PC 18:0_18:2

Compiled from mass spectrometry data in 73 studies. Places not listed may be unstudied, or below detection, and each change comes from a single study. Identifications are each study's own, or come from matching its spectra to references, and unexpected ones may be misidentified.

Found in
  blood plasma (Homo sapiens)	14 studies
  liver (Mus musculus)	8 studies
  blood plasma (Mus musculus)	5 studies
  heart (Mus musculus)	4 studies
  blood serum (Homo sapiens)	2 studies
  MDA-MB-231 cells (Homo sapiens)	2 studies
  ear skin (Mus musculus)	2 studies
  feces (Mus musculus)	2 studies
  skeletal muscle (Mus musculus)	2 studies
  white adipose tissue (Mus musculus)	2 studies
  blood serum (Mus musculus)	2 studies
  bone marrow-derived macrophages (Mus musculus)	2 studies
  blood plasma (Rattus norvegicus)	2 studies
  aerial parts (Arabidopsis thaliana)	1 study
  shoot (Arabidopsis thaliana)	1 study
  tongue (Homo sapiens)	1 study
  dedifferentiated liposarcoma cells (Homo sapiens)	1 study
  subcutaneous adipose tissue (Homo sapiens)	1 study
  visceral adipose tissue (Homo sapiens)	1 study
  cerebrospinal fluid (Homo sapiens)	1 study
  bone (Homo sapiens)	1 study
  blood (Homo sapiens)	1 study
  feces (Homo sapiens)	1 study
  umbilical cord blood plasma (Homo sapiens)	1 study
  HCT116 spheroids (Homo sapiens)	1 study
  HT-29 spheroids (Homo sapiens)	1 study
  aortic valve (Homo sapiens)	1 study
  U2OS cells (Homo sapiens)	1 study
  MCF-7 cells (Homo sapiens)	1 study
  T-47D cells (Homo sapiens)	1 study
  A549 cells (Homo sapiens)	1 study
  Hep3B cells (Homo sapiens)	1 study
  HT-1080 cells (Homo sapiens)	1 study
  adipocyte spheroids (Homo sapiens)	1 study
  adrenal gland (Mus musculus)	1 study
  brown adipose tissue (Mus musculus)	1 study
  eye (Mus musculus)	1 study
  kidney (Mus musculus)	1 study
  small intestine (Mus musculus)	1 study
  testis (Mus musculus)	1 study
  cecal contents (Mus musculus)	1 study
  cecal contents (Mus musculus with Clostridioides difficile)	1 study
  skin (Mus musculus)	1 study
  retina (Mus musculus)	1 study
  embryonic fibroblasts (Mus musculus)	1 study
  brain (Mus musculus)	1 study
  hippocampus (Mus musculus)	1 study
  isocortex (Mus musculus)	1 study
  lung (Mus musculus)	1 study
  lung (Mus musculus with Mycobacterium tuberculosis)	1 study
  adipose tissue (Mus musculus)	1 study
  inguinal adipose tissue (Mus musculus)	1 study
  perigonadal adipose tissue (Mus musculus)	1 study
  KPC cells (Mus musculus)	1 study
  heart ventricle (Mus musculus)	1 study
  liver tumor (Mus musculus)	1 study
  CD8+ T cells (Mus musculus)	1 study
  cultured cells (Mycoplasma mycoides)	1 study
  spleen (Myotis lucifugus)	1 study
  spleen (Myotis lucifugus with Pseudogymnoascus destructans)	1 study
  white adipose tissue (Myotis lucifugus)	1 study
  aerial parts (Oryza sativa)	1 study
  blood serum (Rattus norvegicus)	1 study
  gastrocnemius muscle (Rattus norvegicus)	1 study
  heart (Rattus norvegicus)	1 study
  kidney (Rattus norvegicus)	1 study
  lung (Rattus norvegicus)	1 study
  liver (Rattus norvegicus)	1 study
  brown adipose tissue (Rattus norvegicus)	1 study
  white adipose tissue (Rattus norvegicus)	1 study
  aerial parts (Solanum melongena)	1 study

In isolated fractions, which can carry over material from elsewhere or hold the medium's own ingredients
  skeletal muscle, mitochondria (Homo sapiens)	1 study
  endothelial cells, extracellular vesicles (Mus musculus)	1 study
  heart, mitochondria (Mus musculus)	1 study
  skeletal muscle, mitochondria (Mus musculus)	1 study
  blood plasma, lipoprotein fractions (Mus musculus)	1 study
  kidney cortex, mitochondria (Rattus norvegicus)	1 study

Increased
  acetylated LDL preload vs untreated [bone marrow-derived macrophages from male C57BL/6J mice]: 7.7-fold (n=4)
  TLR3 ligand (48 h) vs untreated [bone marrow-derived macrophages from male C57BL/6J mice]: 2.2-fold (n=4)
  TLR4 ligand (48 h) vs untreated [bone marrow-derived macrophages from male C57BL/6J mice]: 2.9-fold (n=4)
  TLR7 ligand (48 h) vs no ligand, both preloaded with acetylated LDL [bone marrow-derived macrophages from male C57BL/6J mice]: 1.9-fold (n=4)
  TLR9 ligand (48 h) vs no ligand, both preloaded with acetylated LDL [bone marrow-derived macrophages from male C57BL/6J mice]: 1.6-fold (n=4)
  TLR3 ligand (24 h) vs untreated [bone marrow-derived macrophages differentiated in culture from C57BL/6J mice]: 2.1-fold (n=4)
  TLR4 ligand (24 h) vs untreated [bone marrow-derived macrophages differentiated in culture from C57BL/6J mice]: 1.9-fold (n=4)
  TLR3 ligand (48 h) vs untreated [bone marrow-derived macrophages differentiated in culture from C57BL/6J mice]: 1.8-fold (n=4)
  TLR4 ligand (48 h) vs untreated [bone marrow-derived macrophages differentiated in culture from C57BL/6J mice]: 2.3-fold (n=4)
  TLR3 ligand (48 h) vs untreated, wild type [bone marrow-derived macrophages from C57BL/6J mice]: 2.6-fold (n=3)
  TLR4 ligand (48 h) vs untreated, wild type [bone marrow-derived macrophages from C57BL/6J mice]: 2.8-fold (n=4)
  TLR3 ligand (48 h) vs untreated, TRIF knockout [bone marrow-derived macrophages from C57BL/6J mice]: 2.1-fold (n=4)
  TLR4 ligand (48 h) vs untreated, TRIF knockout [bone marrow-derived macrophages from C57BL/6J mice]: 1.5-fold (n=3)
  TLR3 ligand (48 h) vs untreated [bone marrow-derived macrophages from C57BL/6J mice]: 2.1-fold (n=4)
  TLR4 ligand (48 h) vs untreated [bone marrow-derived macrophages from C57BL/6J mice]: 2.3-fold (n=4)
  TLR4 ligand (48 h) vs untreated, in MyD88 knockout [bone marrow-derived macrophages from C57BL/6J mice]: 2.1-fold (n=4)
  interferon-beta vs untreated [bone marrow-derived macrophages from C57BL/6J mice, wild-type]: 1.7-fold (n=4)
  TLR3 ligand vs untreated [bone marrow-derived macrophages from C57BL/6J mice, wild-type]: 2.5-fold (n=4)
  TLR4 ligand vs untreated [bone marrow-derived macrophages from C57BL/6J mice, wild-type]: 1.9-fold (n=4)
  TLR4 ligand plus interferon-gamma vs untreated [bone marrow-derived macrophages from C57BL/6J mice, wild-type]: 2.7-fold (n=4)
  LPS plus IFNγ vs untreated [bone marrow-derived macrophages from mice]: 2.3-fold (n=4)
  Fads2 knockout vs wild type [eye of 8-10 week old male C57BL/6J mice]: 1.9-fold (n=3)
  dilated cardiomyopathy vs non-transgenic, both on standard chow [ventricles of 26-week-old female mice]: 1.6-fold (n=8)
  dilated cardiomyopathy vs non-transgenic, both on standard chow [ventricles of 26-week-old male mice]: 1.7-fold (n=7)
  Fads2 knockout vs wild type [kidney of 8-10 week old male C57BL/6J mice]: 1.6-fold (n=3)
  Fads2 knockout vs wild type [liver of 8-10 week old male C57BL/6J mice]: 1.5-fold (n=3)
  Scd1-defective (Scd1 ab-2J) vs wild type [liver of 6-week-old male C57BL/6J mice]: 1.9-fold (n=5)
  giredestrant (7 days) vs DMSO [human MCF-7 breast cancer cells]: 2.5-fold (n=4)
  giredestrant (14 days) vs DMSO [human MCF-7 breast cancer cells]: 2.1-fold (n=4)
  giredestrant (1 nM, 7 days) vs DMSO [human MCF-7 breast cancer cells]: 2.7-fold (n=4)
  palbociclib (200 nM, 7 days) vs DMSO [human MCF-7 breast cancer cells]: 2.3-fold (n=4)
  giredestrant plus palbociclib (7 days) vs DMSO [human MCF-7 breast cancer cells]: 4.9-fold (n=4)
  Fads2 knockout vs wild type [skeletal muscle of 8-10 week old male C57BL/6J mice]: 2-fold (n=3)
  Scd1-defective (Scd1 ab-2J) vs wild type [hind leg skeletal muscle of 6-week-old male C57BL/6J mice]: 2.4-fold (n=5)
  Scd1-defective (Scd1 ab-2J) vs wild type [skin of 6-week-old male C57BL/6J mice]: 2.3-fold (n=5)
  giredestrant plus palbociclib (7 days) vs DMSO [human T-47D breast cancer cells]: 1.9-fold (n=4)
  Fads2 knockout vs wild type [testis of 8-10 week old male C57BL/6J mice]: 5-fold (n=3)
  diabetic kidney disease vs healthy control [urine of adult human donors]: 5.4-fold (n=15)
  Scd1-defective (Scd1 ab-2J) vs wild type [white abdominal fat of 6-week-old male C57BL/6J mice]: 1.9-fold (n=5)

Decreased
  COVID-19 (not in ICU) vs SARS-CoV-2 negative [blood plasma of adult hospital patients tested for SARS-CoV-2]: 1.5-fold (n=14)
  alkylglycerol diet vs standard chow, in dilated cardiomyopathy [blood plasma of 26-week-old female mice]: 2.2-fold (n=7)
  alkylglycerol diet vs standard chow, in non-transgenic mice [blood plasma of 26-week-old female mice]: 2.2-fold (n=11)
  alkylglycerol diet vs standard chow, in dilated cardiomyopathy [blood plasma of 26-week-old male mice]: 1.7-fold (n=8)
  diabetic kidney disease vs healthy control [blood plasma of adult human donors]: 1.7-fold (n=15)
  skeletonised bone after 219-872 days outdoors vs fresh bone before placement [anterior midshaft tibial cortical bone of human female body donors]: 4.9-fold (n=4)
  G6pd knockout vs G6pd control [activated splenic naive CD8+ T cells from male C57BL/6J mice, cultured with anti-CD3, anti-CD28 and IL-2 for 24 h]: 2.1-fold (n=3)
  grain-based chow vs low-fiber purified diet, both with anti-PD-1 [feces of female C57BL/6J mice bearing subcutaneous tumors]: 15-fold (n=6)
  Zeb1 stable knockdown vs shCtrl control [human MDA-MB-231 breast cancer cells]: 4.2-fold (n=9)
  Alport syndrome vs diabetic kidney disease [urine of adult human donors]: 3.7-fold (n=15)